**22-HDoHE**

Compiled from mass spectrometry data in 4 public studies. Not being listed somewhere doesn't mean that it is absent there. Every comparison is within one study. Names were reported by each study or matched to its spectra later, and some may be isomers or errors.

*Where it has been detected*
  blood plasma (Homo sapiens) — 1 study
  blood serum (Homo sapiens) — 1 study
  heart (Mus musculus) — 1 study
  lung (Mus musculus) — 1 study
  colon (Mus musculus) — 1 study